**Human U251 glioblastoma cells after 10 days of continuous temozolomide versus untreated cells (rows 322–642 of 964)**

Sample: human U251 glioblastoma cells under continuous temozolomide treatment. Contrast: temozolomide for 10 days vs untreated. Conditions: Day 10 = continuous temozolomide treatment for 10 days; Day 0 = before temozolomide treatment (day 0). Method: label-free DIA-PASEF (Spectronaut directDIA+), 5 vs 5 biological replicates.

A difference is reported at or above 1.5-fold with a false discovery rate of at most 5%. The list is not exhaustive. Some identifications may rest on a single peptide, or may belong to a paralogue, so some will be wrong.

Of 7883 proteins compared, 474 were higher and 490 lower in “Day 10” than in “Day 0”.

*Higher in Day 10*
gene,protein,factor,replicates_agreeing
NMNAT1,Nicotinamide/nicotinic acid mononucleotide adenylyltransferase 1,1.9x,5/5
FLOT1,Flotillin-1,1.9x,5/5
C1orf52,UPF0690 protein C1orf52,1.9x,5/5
MTHFD2L,"Bifunctional methylenetetrahydrofolate dehydrogenase/cyclohydrolase 2, mitochondrial",1.9x,5/5
HINT2,Adenosine 5'-monophosphoramidase HINT2,1.9x,5/5
JUNB,Transcription factor JunB,1.9x,5/5
PLEKHF1,Pleckstrin homology domain-containing family F member 1,1.9x,5/5
MAN2B1,Lysosomal alpha-mannosidase,1.9x,5/5
HLA-H,"Putative HLA class I histocompatibility antigen, alpha chain H",1.9x,5/5
VTI1A,Vesicle transport through interaction with t-SNAREs homolog 1A,1.9x,5/5
GDAP1,Ganglioside-induced differentiation-associated protein 1,1.9x,5/5
AK3,"GTP:AMP phosphotransferase AK3, mitochondrial",1.9x,5/5
FKRP,Ribitol 5-phosphate transferase FKRP,1.9x,5/5
OTUD5,OTU domain-containing protein 5,1.9x,5/5
MFGE8,Lactadherin,1.9x,5/5
PNPO,Pyridoxine-5'-phosphate oxidase,1.9x,5/5
TROAP,Tastin,1.9x,4/5
THEM4,Acyl-coenzyme A thioesterase THEM4,1.9x,5/5
PALM2AKAP2,PALM2-AKAP2 fusion protein,1.9x,5/5
UQCC1,Ubiquinol-cytochrome c reductase complex assembly factor 1,1.9x,5/5
PEDS1,Plasmanylethanolamine desaturase 1,1.9x,5/5
DHRS7B,Dehydrogenase/reductase SDR family member 7B,1.9x,5/5
SLC12A9,Solute carrier family 12 member 9,1.9x,5/5
CALCOCO1,Calcium-binding and coiled-coil domain-containing protein 1,1.9x,5/5
SLC20A2,Sodium-dependent phosphate transporter 2,1.8x,5/5
MFSD8,Major facilitator superfamily domain-containing protein 8,1.8x,5/5
SLC67A1,Solute carrier family 67 member A1,1.8x,5/5
SLC12A7,Solute carrier family 12 member 7,1.8x,5/5
PIK3AP1,Phosphoinositide 3-kinase adapter protein 1,1.8x,5/5
POLG2,DNA polymerase subunit gamma-2,1.8x,5/5
CES2,Cocaine esterase,1.8x,5/5
CD63,CD63 antigen,1.8x,5/5
CNST,Consortin,1.8x,5/5
DCAF5,DDB1- and CUL4-associated factor 5,1.8x,5/5
CALCOCO2,Calcium-binding and coiled-coil domain-containing protein 2,1.8x,5/5
HEBP1,Heme-binding protein 1,1.8x,5/5
LRRC57,Leucine-rich repeat-containing protein 57,1.8x,5/5
PTTG1,Securin,1.8x,5/5
TMEM205,Transmembrane protein 205,1.8x,5/5
CALB2,Calretinin,1.8x,5/5
SOD2,"Superoxide dismutase [Mn], mitochondrial",1.8x,5/5
KLF10,Krueppel-like factor 10,1.8x,5/5
SDHAF1,"Succinate dehydrogenase assembly factor 1, mitochondrial",1.8x,5/5
ACAA2,"3-ketoacyl-CoA thiolase, mitochondrial",1.8x,5/5
SKA1,SKA complex subunit 1,1.8x,5/5
HSCB,Iron-sulfur cluster co-chaperone protein HscB,1.8x,5/5
TMBIM1,Protein lifeguard 3,1.8x,5/5
CPEB4,Cytoplasmic polyadenylation element-binding protein 4,1.8x,5/5
DEGS1,Sphingolipid delta(4)-desaturase DES1,1.8x,5/5
LETMD1,LETM1 domain-containing protein 1,1.8x,5/5
LRP1,Prolow-density lipoprotein receptor-related protein 1,1.8x,5/5
ACAD10,Acyl-CoA dehydrogenase family member 10,1.8x,5/5
CA13,Carbonic anhydrase 13,1.8x,5/5
HMGN3,High mobility group nucleosome-binding domain-containing protein 3,1.8x,5/5
ATAD3B,ATPase family AAA domain-containing protein 3B,1.8x,5/5
PSMB8,Proteasome subunit beta type-8,1.8x,5/5
DHRSX,Polyprenol dehydrogenase,1.8x,5/5
CLGN,Calmegin,1.8x,5/5
KMO,Kynurenine 3-monooxygenase,1.8x,5/5
BCAT2,"Branched-chain-amino-acid aminotransferase, mitochondrial",1.8x,5/5
UBA7,Ubiquitin-like modifier-activating enzyme 7,1.8x,5/5
RRN3,RNA polymerase I-specific transcription initiation factor RRN3,1.8x,5/5
ARHGAP19,Rho GTPase-activating protein 19,1.8x,5/5
TMUB2,Transmembrane and ubiquitin-like domain-containing protein 2,1.8x,5/5
SLC25A19,Mitochondrial thiamine pyrophosphate carrier,1.8x,5/5
MICAL2,[F-actin]-monooxygenase MICAL2,1.8x,5/5
RAP2A,Ras-related protein Rap-2a,1.8x,5/5
SESN2,Sestrin-2,1.8x,5/5
ABCD1,ATP-binding cassette sub-family D member 1,1.8x,5/5
B2M,Beta-2-microglobulin,1.8x,5/5
DCLK1,Serine/threonine-protein kinase DCLK1,1.8x,5/5
SLC2A3,"Solute carrier family 2, facilitated glucose transporter member 3",1.8x,5/5
CALU,Calumenin,1.8x,5/5
FCHSD1,F-BAR and double SH3 domains protein 1,1.8x,5/5
CYB561D2,Transmembrane reductase CYB561D2,1.8x,5/5
CPT1A,"Carnitine O-palmitoyltransferase 1, liver isoform",1.7x,5/5
LCP1,Plastin-2,1.7x,5/5
MTX3,Metaxin-3,1.7x,5/5
STIM1,Stromal interaction molecule 1,1.7x,5/5
C2CD2L,Phospholipid transfer protein C2CD2L,1.7x,5/5
TOP1MT,"DNA topoisomerase I, mitochondrial",1.7x,5/5
ITPKB,Inositol-trisphosphate 3-kinase B,1.7x,5/5
TXNDC12,Thioredoxin domain-containing protein 12,1.7x,5/5
IRF9,Interferon regulatory factor 9,1.7x,5/5
PTS,6-pyruvoyl tetrahydrobiopterin synthase,1.7x,5/5
ACSF2,"Medium-chain acyl-CoA ligase ACSF2, mitochondrial",1.7x,5/5
NDUFAF2,NADH dehydrogenase [ubiquinone] 1 alpha subcomplex assembly factor 2,1.7x,5/5
GGH,Gamma-glutamyl hydrolase,1.7x,5/5
TPCN1,Two pore channel protein 1,1.7x,5/5
DNAJC5,DnaJ homolog subfamily C member 5,1.7x,5/5
THBS1,Thrombospondin-1,1.7x,5/5
HMGN4,High mobility group nucleosome-binding domain-containing protein 4,1.7x,5/5
PNP,Purine nucleoside phosphorylase,1.7x,5/5
TICAM1,TIR domain-containing adapter molecule 1,1.7x,5/5
TMEM202,Transmembrane protein 202,1.7x,4/4
BRAF,Serine/threonine-protein kinase B-raf,1.7x,5/5
TPP1,Tripeptidyl-peptidase 1,1.7x,5/5
TNFSF4,Tumor necrosis factor ligand superfamily member 4,1.7x,5/5
MCFD2,Multiple coagulation factor deficiency protein 2,1.7x,5/5
TP73,Tumor protein p73,1.7x,5/5
RBFA,"Putative ribosome-binding factor A, mitochondrial",1.7x,5/5
SEPTIN3,Neuronal-specific septin-3,1.7x,5/5
ERAP2,Endoplasmic reticulum aminopeptidase 2,1.7x,5/5
ACTN2,Alpha-actinin-2,1.7x,5/5
GBP1,Guanylate-binding protein 1,1.7x,5/5
IP6K1,Inositol hexakisphosphate kinase 1,1.7x,5/5
NAA38,"N-alpha-acetyltransferase 38, NatC auxiliary subunit",1.7x,5/5
MTX2,Metaxin-2,1.7x,4/5
ZPR1,Zinc finger protein ZPR1,1.7x,5/5
TIMM10,Mitochondrial import inner membrane translocase subunit Tim10,1.7x,5/5
ACBD7,Acyl-CoA-binding domain-containing protein 7,1.7x,5/5
ZNF792,Zinc finger protein 792,1.7x,5/5
CGNL1,Cingulin-like protein 1,1.7x,5/5
HEXA,Beta-hexosaminidase subunit alpha,1.7x,5/5
ZNHIT1,Zinc finger HIT domain-containing protein 1,1.7x,5/5
MBD1,Methyl-CpG-binding domain protein 1,1.7x,5/5
UBE2Q1,Ubiquitin-conjugating enzyme E2 Q1,1.7x,4/5
FOXO6,Forkhead box protein O6,1.7x,5/5
LMTK2,Serine/threonine-protein kinase LMTK2,1.7x,5/5
KGD4,Alpha-ketoglutarate dehydrogenase component 4,1.7x,5/5
ANKH,Mineralization regulator ANKH,1.7x,5/5
APOBEC3G,DNA dC->dU-editing enzyme APOBEC-3G,1.7x,5/5
SYNJ2,Synaptojanin-2,1.7x,5/5
CTC1,CST complex subunit CTC1,1.7x,5/5
SYNJ2BP,Synaptojanin-2-binding protein,1.7x,5/5
VAT1,Synaptic vesicle membrane protein VAT-1 homolog,1.7x,5/5
HEG1,Protein HEG homolog 1,1.7x,4/4
SLC23A2,Solute carrier family 23 member 2,1.7x,5/5
SLC25A44,Solute carrier family 25 member 44,1.7x,5/5
PI4K2A,Phosphatidylinositol 4-kinase type 2-alpha,1.7x,5/5
C6orf120,UPF0669 protein C6orf120,1.7x,5/5
SLC2A4RG,SLC2A4 regulator,1.6x,5/5
CCDC83,Coiled-coil domain-containing protein 83,1.6x,5/5
EPG5,Ectopic P granules protein 5 homolog,1.6x,5/5
CFAP141,Cilia- and flagella-associated protein 141,1.6x,5/5
PWWP2A,PWWP domain-containing protein 2A,1.6x,5/5
CCNB1,G2/mitotic-specific cyclin-B1,1.6x,5/5
MYL1/MYL3,"Myosin light chain 1/3, skeletal muscle isoform",1.6x,5/5
MANBA,Beta-mannosidase,1.6x,5/5
PRKAG2,5'-AMP-activated protein kinase subunit gamma-2,1.6x,5/5
MCUR1,Mitochondrial calcium uniporter regulator 1,1.6x,5/5
ITGA7,Integrin alpha-7,1.6x,5/5
AMOTL1,Angiomotin-like protein 1,1.6x,5/5
SDF2L1,Stromal cell-derived factor 2-like protein 1,1.6x,5/5
TRIOBP,TRIO and F-actin-binding protein,1.6x,5/5
BPHL,Serine hydrolase BPHL,1.6x,5/5
MGME1,Mitochondrial genome maintenance exonuclease 1,1.6x,5/5
APOBEC3F,DNA dC->dU-editing enzyme APOBEC-3F,1.6x,5/5
MAGOH/MAGOHB,Protein mago nashi homolog,1.6x,5/5
SAMHD1,Deoxynucleoside triphosphate triphosphohydrolase SAMHD1,1.6x,5/5
ACAD8,"Isobutyryl-CoA dehydrogenase, mitochondrial",1.6x,5/5
ATP6V0A1,V-type proton ATPase 116 kDa subunit a 1,1.6x,5/5
METAP1D,"Methionine aminopeptidase 1D, mitochondrial",1.6x,5/5
SDF2,Stromal cell-derived factor 2,1.6x,5/5
CEP170B,Centrosomal protein of 170 kDa protein B,1.6x,5/5
TUBB4A,Tubulin beta-4A chain,1.6x,5/5
MCU,"Calcium uniporter protein, mitochondrial",1.6x,5/5
ARF4,ADP-ribosylation factor 4,1.6x,5/5
CCDC51,Mitochondrial potassium channel,1.6x,5/5
SDCBP,Syntenin-1,1.6x,5/5

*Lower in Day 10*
gene,protein_name,factor,replicates_agreeing
ITGB8,Integrin beta-8,2x,5/5
NDUFV2,"NADH dehydrogenase [ubiquinone] flavoprotein 2, mitochondrial",2x,5/5
DCAF8,DDB1- and CUL4-associated factor 8,2x,5/5
EPHB3,Ephrin type-B receptor 3,2x,5/5
ITFG1,T-cell immunomodulatory protein,2x,5/5
SEPTIN10,Septin-10,2x,5/5
PIGU,GPI-anchor transamidase component PIGU,2x,5/5
STXBP4,Syntaxin-binding protein 4,2x,5/5
HPSE,Heparanase,2x,5/5
BUD23,18S rRNA (guanine-N(7))-methyltransferase,2x,5/5
PIPOX,Peroxisomal sarcosine oxidase,2x,5/5
TGFB2,Transforming growth factor beta-2 proprotein,2x,5/5
RBMXL1,"RNA binding motif protein, X-linked-like-1",2x,5/5
PWP2,Periodic tryptophan protein 2 homolog,2x,5/5
SENP6,Sentrin-specific protease 6,1.9x,4/4
ZCCHC3,Zinc finger CCHC domain-containing protein 3,1.9x,5/5
PDGFRA,Platelet-derived growth factor receptor alpha,1.9x,4/4
DAD1,Dolichyl-diphosphooligosaccharide--protein glycosyltransferase subunit DAD1,1.9x,5/5
ASB9,Ankyrin repeat and SOCS box protein 9,1.9x,5/5
PIK3CA,"Phosphatidylinositol 4,5-bisphosphate 3-kinase catalytic subunit alpha isoform",1.9x,5/5
RAB5B,Ras-related protein Rab-5B,1.9x,5/5
SP3,Transcription factor Sp3,1.9x,5/5
CD59,CD59 glycoprotein,1.9x,5/5
SAPCD2,Suppressor APC domain-containing protein 2,1.9x,5/5
STK25,Serine/threonine-protein kinase 25,1.9x,5/5
HEY1,Hairy/enhancer-of-split related with YRPW motif protein 1,1.9x,5/5
KLHL13,Kelch-like protein 13,1.9x,5/5
MPG,DNA-3-methyladenine glycosylase,1.9x,5/5
CLN6,Ceroid-lipofuscinosis neuronal protein 6,1.9x,5/5
TCF3,Transcription factor E2-alpha,1.9x,5/5
EIF4H,Eukaryotic translation initiation factor 4H,1.9x,5/5
DALRD3,DALR anticodon-binding domain-containing protein 3,1.9x,5/5
MIEF1,Mitochondrial dynamics protein MIEF1,1.9x,5/5
TBCE,Tubulin-specific chaperone E,1.9x,5/5
ARL14EP,ARL14 effector protein,1.9x,5/5
STING1,Stimulator of interferon genes protein,1.9x,4/4
CENPI,Centromere protein I,1.9x,5/5
ITGB4,Integrin beta-4,1.9x,5/5
SAMD1,Sterile alpha motif domain-containing protein 1,1.9x,5/5
LIMCH1,LIM and calponin homology domains-containing protein 1,1.9x,5/5
OBSL1,Obscurin-like protein 1,1.9x,5/5
POMP,Proteasome maturation protein,1.9x,5/5
POLR3K,DNA-directed RNA polymerase III subunit RPC10,1.9x,5/5
MEX3C,RNA-binding E3 ubiquitin-protein ligase MEX3C,1.9x,5/5
APCDD1,Protein APCDD1,1.9x,5/5
H2AZ1/H2AZ2,Histone H2A.Z,1.9x,5/5
TINAGL1,Tubulointerstitial nephritis antigen-like,1.9x,5/5
NR2F1,COUP transcription factor 1,1.9x,5/5
CDC20,Cell division cycle protein 20 homolog,1.9x,4/5
KLHL9,Kelch-like protein 9,1.9x,5/5
MRFAP1,MORF4 family-associated protein 1,1.9x,4/5
GNG10,Guanine nucleotide-binding protein G(I)/G(S)/G(O) subunit gamma-10,1.9x,5/5
UPRT,Uracil phosphoribosyltransferase homolog,1.9x,5/5
CEP44,Centrosomal protein of 44 kDa,1.8x,5/5
GKAP1,G kinase-anchoring protein 1,1.8x,5/5
EMG1,Ribosomal RNA small subunit methyltransferase NEP1,1.8x,5/5
ZFAND3,AN1-type zinc finger protein 3,1.8x,3/3
BBS7,BBSome complex member BBS7,1.8x,4/4
SSNA1,Microtubule nucleation factor SSNA1,1.8x,5/5
SRP19,Signal recognition particle 19 kDa protein,1.8x,5/5
DERL1,Derlin-1,1.8x,5/5
PPP1R14C,Protein phosphatase 1 regulatory subunit 14C,1.8x,5/5
ADAM9,Disintegrin and metalloproteinase domain-containing protein 9,1.8x,5/5
RPL30,Large ribosomal subunit protein eL30,1.8x,5/5
KCTD17,BTB/POZ domain-containing protein KCTD17,1.8x,5/5
SOX9,Transcription factor SOX-9,1.8x,5/5
PLPP6,Polyisoprenoid diphosphate/phosphate phosphohydrolase PLPP6,1.8x,5/5
GPR89A/GPR89B,Golgi pH regulator A,1.8x,4/5
ATP5ME,"ATP synthase F(0) complex subunit e, mitochondrial",1.8x,5/5
PHLDA1,Pleckstrin homology-like domain family A member 1,1.8x,5/5
MAP2,Microtubule-associated protein 2,1.8x,5/5
CBS,Cystathionine beta-synthase,1.8x,5/5
H1-10,Histone H1.10,1.8x,5/5
DCUN1D1,DCN1-like protein 1,1.8x,5/5
ENC1,Ectoderm-neural cortex protein 1,1.8x,5/5
CARHSP1,Calcium-regulated heat-stable protein 1,1.8x,5/5
HNMT,Histamine N-methyltransferase,1.8x,5/5
COL18A1,Collagen alpha-1(XVIII) chain,1.8x,5/5
DYNLT2B,Dynein light chain Tctex-type protein 2B,1.8x,5/5
CRYBG1,Beta/gamma crystallin domain-containing protein 1,1.8x,5/5
CHST7,Carbohydrate sulfotransferase 7,1.8x,5/5
CTU2,Cytoplasmic tRNA 2-thiolation protein 2,1.8x,5/5
FASN,Fatty acid synthase,1.8x,5/5
NSD2,Histone-lysine N-methyltransferase NSD2,1.8x,5/5
CCDC92,Coiled-coil domain-containing protein 92,1.8x,5/5
RPL34,Large ribosomal subunit protein eL34,1.8x,5/5
TEX30,Testis-expressed protein 30,1.8x,4/5
FTSJ1,tRNA (cytidine(32)/guanosine(34)-2'-O)-methyltransferase,1.8x,5/5
SCARB1,Scavenger receptor class B member 1,1.8x,5/5
DDR1,Epithelial discoidin domain-containing receptor 1,1.8x,5/5
PLXND1,Plexin-D1,1.8x,5/5
PDZRN3,E3 ubiquitin-protein ligase PDZRN3,1.8x,5/5
LSS,Lanosterol synthase,1.8x,5/5
PRPF38A,Pre-mRNA-splicing factor 38A,1.8x,5/5
MAK16,Protein MAK16 homolog,1.8x,5/5
LDB1,LIM domain-binding protein 1,1.8x,5/5
TSPYL1,Testis-specific Y-encoded-like protein 1,1.8x,5/5
WDR41,WD repeat-containing protein 41,1.8x,5/5
COIL,Coilin,1.8x,5/5
SURF6,Surfeit locus protein 6,1.8x,5/5
SLC31A1,High affinity copper uptake protein 1,1.8x,5/5
RAB43,Ras-related protein Rab-43,1.8x,5/5
KLHL25,Kelch-like protein 25,1.7x,3/3
RSU1,Ras suppressor protein 1,1.7x,5/5
LRRC41,Leucine-rich repeat-containing protein 41,1.7x,5/5
ZNF22,Zinc finger protein 22,1.7x,5/5
C15orf40,UPF0235 protein C15orf40,1.7x,5/5
AAGAB,Alpha- and gamma-adaptin-binding protein p34,1.7x,5/5
PCSK5,Proprotein convertase subtilisin/kexin type 5,1.7x,5/5
ERCC1,DNA excision repair protein ERCC-1,1.7x,5/5
ARG2,"Arginase-2, mitochondrial",1.7x,5/5
ACAT2,"Acetyl-CoA acetyltransferase, cytosolic",1.7x,5/5
TMEM106B,Transmembrane protein 106B,1.7x,5/5
TTC39B,Tetratricopeptide repeat protein 39B,1.7x,5/5
DTX2,Probable E3 ubiquitin-protein ligase DTX2,1.7x,5/5
FADS1,Acyl-CoA (8-3)-desaturase,1.7x,5/5
FBXL12,F-box/LRR-repeat protein 12,1.7x,4/5
MPHOSPH8,M-phase phosphoprotein 8,1.7x,4/5
LRRC47,Leucine-rich repeat-containing protein 47,1.7x,5/5
CCDC59,Thyroid transcription factor 1-associated protein 26,1.7x,5/5
MIS12,Protein MIS12 homolog,1.7x,5/5
COQ8B,"Atypical kinase COQ8B, mitochondrial",1.7x,5/5
KCTD9,BTB/POZ domain-containing protein KCTD9,1.7x,5/5
R3HDM4,R3H domain-containing protein 4,1.7x,5/5
NR2F6,Nuclear receptor subfamily 2 group F member 6,1.7x,5/5
KLHL5,Kelch-like protein 5,1.7x,5/5
ELP3,Elongator complex protein 3,1.7x,5/5
BTBD2,BTB/POZ domain-containing protein 2,1.7x,5/5
DHRS13,Dehydrogenase/reductase SDR family member 13,1.7x,5/5
HDAC7,Histone deacetylase 7,1.7x,5/5
DCXR,L-xylulose reductase,1.7x,5/5
KIAA0930,Uncharacterized protein KIAA0930,1.7x,5/5
ZFAND5,AN1-type zinc finger protein 5,1.7x,5/5
SYNGR2,Synaptogyrin-2,1.7x,5/5
YIPF4,Protein YIPF4,1.7x,5/5
NTAN1,Protein N-terminal asparagine amidohydrolase,1.7x,5/5
TMT1A,Thiol S-methyltransferase TMT1A,1.7x,5/5
GFRA1,GDNF family receptor alpha-1,1.7x,4/4
SEMA3C,Semaphorin-3C,1.7x,5/5
FHIP2B,FHF complex subunit HOOK-interacting protein 2B,1.7x,5/5
ARHGAP18,Rho GTPase-activating protein 18,1.7x,5/5
FANCE,Fanconi anemia group E protein,1.7x,5/5
ABCB6,ATP-binding cassette sub-family B member 6,1.7x,5/5
BCL9,B-cell CLL/lymphoma 9 protein,1.7x,5/5
ZNF609,Zinc finger protein 609,1.7x,5/5
ZBTB45,Zinc finger and BTB domain-containing protein 45,1.7x,5/5
CDON,Cell adhesion molecule-related/down-regulated by oncogenes,1.7x,5/5
CYP27A1,"Sterol 26-hydroxylase, mitochondrial",1.7x,4/5
MRPL23,Large ribosomal subunit protein uL23m,1.7x,5/5
CNN3,Calponin-3,1.7x,5/5
HDAC3,Histone deacetylase 3,1.7x,5/5
SLC35B2,Adenosine 3'-phospho 5'-phosphosulfate transporter 1,1.7x,5/5
FBXO21,F-box only protein 21,1.7x,4/4
PCNP,PEST proteolytic signal-containing nuclear protein,1.7x,5/5
BLOC1S1,Biogenesis of lysosome-related organelles complex 1 subunit 1,1.7x,4/5
SMNDC1,Survival of motor neuron-related-splicing factor 30,1.7x,5/5
IFT140,Intraflagellar transport protein 140 homolog,1.7x,5/5
ZNF462,Zinc finger protein 462,1.7x,5/5
CACUL1,CDK2-associated and cullin domain-containing protein 1,1.7x,5/5
KRIT1,Krev interaction trapped protein 1,1.7x,5/5
SMURF1,E3 ubiquitin-protein ligase SMURF1,1.7x,5/5